FBN1 – Fibrillin-1, Bos taurus [P98133]

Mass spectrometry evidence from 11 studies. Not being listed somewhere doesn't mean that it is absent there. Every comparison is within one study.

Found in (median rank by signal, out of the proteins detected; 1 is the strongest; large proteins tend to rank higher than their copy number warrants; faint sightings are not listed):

* rumen epithelium [rank 28 of 3000 (1 study)]
* vitreous humor [rank 340 of 1200 (1 study)]
* anterior pituitary [rank 620 of 3800 (1 study)]
* submandibular gland [rank 1100 of 3100 (1 study)]
* myoblasts [rank 2600 of 4800 (1 study)]

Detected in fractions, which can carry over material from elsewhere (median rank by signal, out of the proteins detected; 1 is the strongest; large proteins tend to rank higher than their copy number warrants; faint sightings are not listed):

* vitreous humor, extracellular vesicles [rank 63 of 970 (1 study)]
* oviduct, decellularized extracellular matrix [rank 180 of 2500 (1 study)]
* ovarian cortex, decellularized extracellular matrix [rank 170 of 1900 (1 study)]
* ovarian medulla, decellularized extracellular matrix [rank 200 of 2200 (1 study)]
* heart, mitochondria [rank 410 of 3500 (1 study)]
* endometrium, decellularized extracellular matrix [rank 390 of 1900 (1 study)]

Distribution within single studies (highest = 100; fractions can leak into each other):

* oviduct decellularized extracellular matrix 100, ovarian cortex decellularized extracellular matrix 95, ovarian medulla decellularized extracellular matrix 77, endometrium decellularized extracellular matrix 27

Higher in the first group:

* injury plus cytokines vs untreated — culture medium of knee articular cartilage explants from 1-2-week-old calves — 2.1-fold (n=3)
* conventional differentiation medium vs undifferentiated myoblasts in myoblast medium — primary bovine myoblast lines derived from skeletal muscle and expanded in culture — 2.2-fold (n=2)

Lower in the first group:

* dexamethasone vs untreated — culture medium of knee articular cartilage explants from 1-2-week-old calves — 3.5-fold (n=3)
* dexamethasone vs none, both with cytokines — culture medium of knee articular cartilage explants from 1-2-week-old calves — 3.2-fold (n=3)
* dexamethasone vs none, both with injury plus cytokines — culture medium of knee articular cartilage explants from 1-2-week-old calves — 3.8-fold (n=3)
* heat inactivation after EV depletion vs no heat inactivation — small extracellular vesicles isolated by ultracentrifugation from foetal bovine serum — 3.9-fold (n=3)
* heat inactivation after EV depletion vs heat inactivation before EV depletion — small extracellular vesicles isolated by ultracentrifugation from foetal bovine serum — 2.4-fold (n=3)
* July vs December sampling — 0.2 µm-filtered soluble fraction of 24-h composite wastewater from the inlets of 10 wastewater treatment plants in Catalonia — 8.5-fold (n=10)

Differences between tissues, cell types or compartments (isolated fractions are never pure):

* endometrium vs oviduct — Bos taurus decellularized extracellular matrix — 3.5-fold lower (n=10)
* outer cortex region 1 vs outer cortex region 2 — insoluble fraction of lens cortex fiber cells from bovine lenses — 40-fold higher (n=4)